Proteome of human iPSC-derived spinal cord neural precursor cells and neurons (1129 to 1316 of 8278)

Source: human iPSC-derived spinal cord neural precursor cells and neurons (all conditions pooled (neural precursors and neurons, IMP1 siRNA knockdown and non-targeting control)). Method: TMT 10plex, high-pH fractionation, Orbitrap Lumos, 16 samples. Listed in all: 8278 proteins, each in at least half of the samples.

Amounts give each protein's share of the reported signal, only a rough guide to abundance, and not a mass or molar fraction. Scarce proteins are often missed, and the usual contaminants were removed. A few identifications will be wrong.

| Gene | Accession | Description | Abundance (ppm) | Seen in |
| --- | --- | --- | --- | --- |
| TXLNA | P40222 | Alpha-taxilin | 230 | 16/16 |
| CAPN2 | P17655 | Calpain-2 catalytic subunit | 230 | 16/16 |
| PTBP1 | P26599 | Polypyrimidine tract-binding protein 1 | 230 | 16/16 |
| MORC2 | Q9Y6X9 | ATPase MORC2 | 230 | 16/16 |
| PLCD1 | P51178 | 1-phosphatidylinositol 4,5-bisphosphate phosphodiesterase delta-1 | 230 | 16/16 |
| PCNA | P12004 | Proliferating cell nuclear antigen | 230 | 16/16 |
| PRCP | P42785 | Lysosomal Pro-X carboxypeptidase | 230 | 16/16 |
| SAMM50 | Q9Y512 | Sorting and assembly machinery component 50 homolog | 230 | 16/16 |
| SRCIN1 | Q9C0H9 | SRC kinase signaling inhibitor 1 | 230 | 16/16 |
| NUP188 | Q5SRE5 | Nucleoporin NUP188 | 230 | 16/16 |
| KIF2A | O00139 | Kinesin-like protein KIF2A | 230 | 16/16 |
| TCF20 | Q9UGU0 | Transcription factor 20 | 230 | 16/16 |
| PSAT1 | Q9Y617 | Phosphoserine aminotransferase | 230 | 16/16 |
| RRP12 | Q5JTH9 | RRP12-like protein | 230 | 16/16 |
| RPS25 | P62851 | Small ribosomal subunit protein eS25 | 230 | 16/16 |
| ATP6V1H | Q9UI12 | V-type proton ATPase subunit H | 230 | 16/16 |
| RAB3GAP1 | Q15042 | Rab3 GTPase-activating protein catalytic subunit | 230 | 16/16 |
| PPP2R5D | Q14738 | Serine/threonine-protein phosphatase 2A 56 kDa regulatory subunit delta isoform | 230 | 16/16 |
| HOOK3 | Q86VS8 | Protein Hook homolog 3 | 230 | 16/16 |
| HECTD1 | Q9ULT8 | E3 ubiquitin-protein ligase HECTD1 | 220 | 16/16 |
| PPME1 | Q9Y570 | Protein phosphatase methylesterase 1 | 220 | 16/16 |
| PSMB2 | P49721 | Proteasome subunit beta type-2 | 220 | 16/16 |
| PRPF4 | O43172 | U4/U6 small nuclear ribonucleoprotein Prp4 | 220 | 16/16 |
| DSTN | P60981 | Destrin | 220 | 16/16 |
| UBE3A | Q05086 | Ubiquitin-protein ligase E3A | 220 | 16/16 |
| GTPBP4 | Q9BZE4 | GTP-binding protein 4 | 220 | 16/16 |
| COPG2 | Q9UBF2 | Coatomer subunit gamma-2 | 220 | 16/16 |
| SEC23A | Q15436 | Protein transport protein Sec23A | 220 | 16/16 |
| NSD3 | Q9BZ95 | Histone-lysine N-methyltransferase NSD3 | 220 | 16/16 |
| HDAC2 | Q92769 | Histone deacetylase 2 | 220 | 16/16 |
| MANF | P55145 | Mesencephalic astrocyte-derived neurotrophic factor | 220 | 16/16 |
| ABCD3 | P28288 | ATP-binding cassette sub-family D member 3 | 220 | 16/16 |
| AIMP1 | Q12904 | Aminoacyl tRNA synthase complex-interacting multifunctional protein 1 | 220 | 16/16 |
| CRNKL1 | Q9BZJ0 | Crooked neck-like protein 1 | 220 | 16/16 |
| CPSF7 | Q8N684 | Cleavage and polyadenylation specificity factor subunit 7 | 220 | 16/16 |
| PSMD8 | P48556 | 26S proteasome non-ATPase regulatory subunit 8 | 220 | 16/16 |
| ROCK1 | Q13464 | Rho-associated protein kinase 1 | 220 | 16/16 |
| RAD23B | P54727 | UV excision repair protein RAD23 homolog B | 220 | 16/16 |
| WDR44 | Q5JSH3 | WD repeat-containing protein 44 | 220 | 16/16 |
| LAS1L | Q9Y4W2 | Ribosomal biogenesis protein LAS1L | 220 | 16/16 |
| PSMD4 | P55036 | 26S proteasome non-ATPase regulatory subunit 4 | 220 | 16/16 |
| ZRANB2 | O95218 | Zinc finger Ran-binding domain-containing protein 2 | 220 | 16/16 |
| UBR5 | O95071 | E3 ubiquitin-protein ligase UBR5 | 220 | 16/16 |
| EXOC7 | Q9UPT5 | Exocyst complex component 7 | 220 | 16/16 |
| PSMA4 | P25789 | Proteasome subunit alpha type-4 | 220 | 16/16 |
| ACTC1 | P68032 | Actin, alpha cardiac muscle 1 | 220 | 16/16 |
| EML4 | Q9HC35 | Echinoderm microtubule-associated protein-like 4 | 220 | 16/16 |
| NCAPD2 | Q15021 | Condensin complex subunit 1 | 220 | 16/16 |
| CELSR3 | Q9NYQ7 | Cadherin EGF LAG seven-pass G-type receptor 3 | 220 | 16/16 |
| CRIP2 | P52943 | Cysteine-rich protein 2 | 220 | 16/16 |
| AK3 | Q9UIJ7 | GTP:AMP phosphotransferase AK3, mitochondrial | 220 | 16/16 |
| THOC1 | Q96FV9 | THO complex subunit 1 | 220 | 16/16 |
| AGL | P35573 | Glycogen debranching enzyme | 220 | 16/16 |
| KRT8 | P05787 | Keratin, type II cytoskeletal 8 | 220 | 16/16 |
| SMG1 | Q96Q15 | Serine/threonine-protein kinase SMG1 | 220 | 16/16 |
| RPL21 | P46778 | Large ribosomal subunit protein eL21 | 220 | 16/16 |
| SEC13 | P55735 | Protein SEC13 homolog | 220 | 16/16 |
| EHMT1 | Q9H9B1 | Histone-lysine N-methyltransferase EHMT1 | 220 | 16/16 |
| SDHB | P21912 | Succinate dehydrogenase [ubiquinone] iron-sulfur subunit, mitochondrial | 220 | 16/16 |
| GNB1 | P62873 | Guanine nucleotide-binding protein G(I)/G(S)/G(T) subunit beta-1 | 220 | 16/16 |
| AP3B2 | Q13367 | AP-3 complex subunit beta-2 | 220 | 16/16 |
| PRKAR2A | P13861 | cAMP-dependent protein kinase type II-alpha regulatory subunit | 220 | 16/16 |
| TFRC | P02786 | Transferrin receptor protein 1 | 220 | 16/16 |
| ARPC5 | O15511 | Actin-related protein 2/3 complex subunit 5 | 220 | 16/16 |
| DBNL | Q9UJU6 | Drebrin-like protein | 220 | 16/16 |
| WNK1 | Q9H4A3 | Serine/threonine-protein kinase WNK1 | 220 | 16/16 |
| SNRPA | P09012 | U1 small nuclear ribonucleoprotein A | 220 | 16/16 |
| NUDT21 | O43809 | Cleavage and polyadenylation specificity factor subunit 5 | 220 | 16/16 |
| ADGRL3 | Q9HAR2 | Adhesion G protein-coupled receptor L3 | 220 | 16/16 |
| GRB2 | P62993 | Growth factor receptor-bound protein 2 | 220 | 16/16 |
| FAF2 | Q96CS3 | FAS-associated factor 2 | 220 | 16/16 |
| CDC37 | Q16543 | Hsp90 co-chaperone Cdc37 | 220 | 16/16 |
| TERF2IP | Q9NYB0 | Telomeric repeat-binding factor 2-interacting protein 1 | 220 | 16/16 |
| UQCRB | P14927 | Cytochrome b-c1 complex subunit 7 | 220 | 16/16 |
| SYNRG | Q9UMZ2 | Synergin gamma | 220 | 16/16 |
| RAE1 | P78406 | mRNA export factor RAE1 | 220 | 16/16 |
| G3BP1 | Q13283 | Ras GTPase-activating protein-binding protein 1 | 220 | 16/16 |
| TMSB15B | P0CG35 | Thymosin beta-15B | 220 | 16/16 |
| TPT1 | P13693 | Translationally-controlled tumor protein | 220 | 16/16 |
| PMPCB | O75439 | Mitochondrial-processing peptidase subunit beta | 220 | 16/16 |
| ZFHX3 | Q15911 | Zinc finger homeobox protein 3 | 220 | 16/16 |
| PFDN2 | Q9UHV9 | Prefoldin subunit 2 | 220 | 16/16 |
| ATAT1 | Q5SQI0 | Alpha-tubulin N-acetyltransferase 1 | 220 | 16/16 |
| ESD | P10768 | S-formylglutathione hydrolase | 220 | 16/16 |
| CLGN | O14967 | Calmegin | 220 | 16/16 |
| PLIN3 | O60664 | Perilipin-3 | 210 | 16/16 |
| PCMT1 | P22061 | Protein-L-isoaspartate(D-aspartate) O-methyltransferase | 210 | 16/16 |
| SCFD1 | Q8WVM8 | Sec1 family domain-containing protein 1 | 210 | 16/16 |
| PFKP | Q01813 | ATP-dependent 6-phosphofructokinase, platelet type | 210 | 16/16 |
| GTF3C3 | Q9Y5Q9 | General transcription factor 3C polypeptide 3 | 210 | 16/16 |
| BAG6 | P46379 | Large proline-rich protein BAG6 | 210 | 16/16 |
| PPP1R10 | Q96QC0 | Serine/threonine-protein phosphatase 1 regulatory subunit 10 | 210 | 16/16 |
| SNX2 | O60749 | Sorting nexin-2 | 210 | 16/16 |
| RIF1 | Q5UIP0 | Telomere-associated protein RIF1 | 210 | 16/16 |
| NDUFS2 | O75306 | NADH dehydrogenase [ubiquinone] iron-sulfur protein 2, mitochondrial | 210 | 16/16 |
| SRI | P30626 | Sorcin | 210 | 16/16 |
| DHX38 | Q92620 | Pre-mRNA-splicing factor ATP-dependent RNA helicase PRP16 | 210 | 16/16 |
| SRSF6 | Q13247 | Serine/arginine-rich splicing factor 6 | 210 | 16/16 |
| STAG1 | Q8WVM7 | Cohesin subunit SA-1 | 210 | 16/16 |
| NUCKS1 | Q9H1E3 | Nuclear ubiquitous casein and cyclin-dependent kinase substrate 1 | 210 | 16/16 |
| PPIG | Q13427 | Peptidyl-prolyl cis-trans isomerase G | 210 | 16/16 |
| COPS3 | Q9UNS2 | COP9 signalosome complex subunit 3 | 210 | 16/16 |
| DDX24 | Q9GZR7 | ATP-dependent RNA helicase DDX24 | 210 | 16/16 |
| CHGB | P05060 | Secretogranin-1 | 210 | 16/16 |
| PFDN6 | O15212 | Prefoldin subunit 6 | 210 | 16/16 |
| THYN1 | Q9P016 | Thymocyte nuclear protein 1 | 210 | 16/16 |
| AMPH | P49418 | Amphiphysin | 210 | 16/16 |
| EHMT2 | Q96KQ7 | Histone-lysine N-methyltransferase EHMT2 | 210 | 16/16 |
| CTCF | P49711 | Transcriptional repressor CTCF | 210 | 16/16 |
| PNPT1 | Q8TCS8 | Polyribonucleotide nucleotidyltransferase 1, mitochondrial | 210 | 16/16 |
| FHL1 | Q13642 | Four and a half LIM domains protein 1 | 210 | 16/16 |
| DCTN4 | Q9UJW0 | Dynactin subunit 4 | 210 | 16/16 |
| ZNF326 | Q5BKZ1 | DBIRD complex subunit ZNF326 | 210 | 16/16 |
| TXNDC5 | Q8NBS9 | Thioredoxin domain-containing protein 5 | 210 | 16/16 |
| GPC4 | O75487 | Glypican-4 | 210 | 16/16 |
| TPM4 | P67936 | Tropomyosin alpha-4 chain | 210 | 16/16 |
| NAMPT | P43490 | Nicotinamide phosphoribosyltransferase | 210 | 16/16 |
| CHMP4B | Q9H444 | Charged multivesicular body protein 4b | 210 | 16/16 |
| RPL38 | P63173 | Large ribosomal subunit protein eL38 | 210 | 16/16 |
| PLXNA3 | P51805 | Plexin-A3 | 210 | 16/16 |
| SNX1 | Q13596 | Sorting nexin-1 | 210 | 16/16 |
| MAGED2 | Q9UNF1 | Melanoma-associated antigen D2 | 210 | 16/16 |
| NOVA2 | Q9UNW9 | RNA-binding protein Nova-2 | 210 | 16/16 |
| ECH1 | Q13011 | Delta(3,5)-Delta(2,4)-dienoyl-CoA isomerase, mitochondrial | 210 | 16/16 |
| DHX36 | Q9H2U1 | ATP-dependent DNA/RNA helicase DHX36 | 210 | 16/16 |
| ATP5PO | P48047 | ATP synthase peripheral stalk subunit OSCP, mitochondrial | 210 | 16/16 |
| TFAM | Q00059 | Transcription factor A, mitochondrial | 210 | 16/16 |
| PLBD2 | Q8NHP8 | Putative phospholipase B-like 2 | 210 | 16/16 |
| GAPVD1 | Q14C86 | GTPase-activating protein and VPS9 domain-containing protein 1 | 210 | 16/16 |
| CHORDC1 | Q9UHD1 | Cysteine and histidine-rich domain-containing protein 1 | 210 | 16/16 |
| HIBCH | Q6NVY1 | 3-hydroxyisobutyryl-CoA hydrolase, mitochondrial | 210 | 16/16 |
| PRPF3 | O43395 | U4/U6 small nuclear ribonucleoprotein Prp3 | 210 | 16/16 |
| MAN2B1 | O00754 | Lysosomal alpha-mannosidase | 210 | 16/16 |
| MAD1L1 | Q9Y6D9 | Mitotic spindle assembly checkpoint protein MAD1 | 210 | 16/16 |
| RPL31 | P62899 | Large ribosomal subunit protein eL31 | 210 | 16/16 |
| PSMA5 | P28066 | Proteasome subunit alpha type-5 | 210 | 16/16 |
| ARHGDIA | P52565 | Rho GDP-dissociation inhibitor 1 | 210 | 16/16 |
| TNC | P24821 | Tenascin | 210 | 8/16 |
| SORT1 | Q99523 | Sortilin | 210 | 16/16 |
| USP11 | P51784 | Ubiquitin carboxyl-terminal hydrolase 11 | 210 | 16/16 |
| PPP1R7 | Q15435 | Protein phosphatase 1 regulatory subunit 7 | 210 | 16/16 |
| SACM1L | Q9NTJ5 | Phosphatidylinositol-3-phosphatase SAC1 | 210 | 16/16 |
| SCG3 | Q8WXD2 | Secretogranin-3 | 210 | 16/16 |
| PTMS | P20962 | Parathymosin | 210 | 16/16 |
| RPS17 | P08708 | Small ribosomal subunit protein eS17 | 210 | 16/16 |
| MAP4K4 | O95819 | Mitogen-activated protein kinase kinase kinase kinase 4 | 210 | 16/16 |
| SPCS2 | Q15005 | Signal peptidase complex subunit 2 | 210 | 16/16 |
| PPA2 | Q9H2U2 | Inorganic pyrophosphatase 2, mitochondrial | 210 | 16/16 |
| TMX1 | Q9H3N1 | Thioredoxin-related transmembrane protein 1 | 210 | 16/16 |
| IVD | P26440 | Isovaleryl-CoA dehydrogenase, mitochondrial | 210 | 16/16 |
| NADK2 | Q4G0N4 | NAD kinase 2, mitochondrial | 210 | 16/16 |
| RAB5A | P20339 | Ras-related protein Rab-5A | 210 | 16/16 |
| COPS2 | P61201 | COP9 signalosome complex subunit 2 | 210 | 16/16 |
| SH3PXD2B | A1X283 | SH3 and PX domain-containing protein 2B | 210 | 16/16 |
| CACNA2D2 | Q9NY47 | Voltage-dependent calcium channel subunit alpha-2/delta-2 | 210 | 16/16 |
| GNA13 | Q14344 | Guanine nucleotide-binding protein subunit alpha-13 | 210 | 16/16 |
| CAB39 | Q9Y376 | Calcium-binding protein 39 | 200 | 16/16 |
| ZC3H11A | O75152 | Zinc finger CCCH domain-containing protein 11A | 200 | 16/16 |
| KIF5A | Q12840 | Kinesin heavy chain isoform 5A | 200 | 16/16 |
| ANXA1 | P04083 | Annexin A1 | 200 | 16/16 |
| DNAJB1 | P25685 | DnaJ homolog subfamily B member 1 | 200 | 16/16 |
| FERMT2 | Q96AC1 | Fermitin family homolog 2 | 200 | 16/16 |
| WASHC5 | Q12768 | WASH complex subunit 5 | 200 | 16/16 |
| MYT1 | Q01538 | Myelin transcription factor 1 | 200 | 16/16 |
| NIPSNAP1 | Q9BPW8 | Protein NipSnap homolog 1 | 200 | 16/16 |
| HBS1L | Q9Y450 | HBS1-like protein | 200 | 16/16 |
| PSMD14 | O00487 | 26S proteasome non-ATPase regulatory subunit 14 | 200 | 16/16 |
| TRMT10C | Q7L0Y3 | tRNA methyltransferase 10 homolog C | 200 | 16/16 |
| PITPNB | P48739 | Phosphatidylinositol transfer protein beta isoform | 200 | 16/16 |
| RALGAPA1 | Q6GYQ0 | Ral GTPase-activating protein subunit alpha-1 | 200 | 16/16 |
| SEC23IP | Q9Y6Y8 | SEC23-interacting protein | 200 | 16/16 |
| EIF2A | Q9BY44 | Eukaryotic translation initiation factor 2A | 200 | 16/16 |
| PHF14 | O94880 | PHD finger protein 14 | 200 | 16/16 |
| PAF1 | Q8N7H5 | RNA polymerase II-associated factor 1 homolog | 200 | 16/16 |
| MOGS | Q13724 | Mannosyl-oligosaccharide glucosidase | 200 | 16/16 |
| GOLM1 | Q8NBJ4 | Golgi membrane protein 1 | 200 | 16/16 |
| ATP5PB | P24539 | ATP synthase peripheral stalk subunit b, mitochondrial | 200 | 16/16 |
| PMPCA | Q10713 | Mitochondrial-processing peptidase subunit alpha | 200 | 16/16 |
| GNS | P15586 | N-acetylglucosamine-6-sulfatase | 200 | 16/16 |
| GLO1 | Q04760 | Lactoylglutathione lyase | 200 | 16/16 |
| RNF214 | Q8ND24 | RING finger protein 214 | 200 | 16/16 |
| WDR33 | Q9C0J8 | pre-mRNA 3' end processing protein WDR33 | 200 | 16/16 |
| GPS1 | Q13098 | COP9 signalosome complex subunit 1 | 200 | 16/16 |
| RPTOR | Q8N122 | Regulatory-associated protein of mTOR | 200 | 16/16 |
| RPAP3 | Q9H6T3 | RNA polymerase II-associated protein 3 | 200 | 16/16 |
| JUP | P14923 | Junction plakoglobin | 200 | 16/16 |
| ACSL4 | O60488 | Long-chain-fatty-acid--CoA ligase 4 | 200 | 16/16 |
| VPS18 | Q9P253 | Vacuolar protein sorting-associated protein 18 homolog | 200 | 16/16 |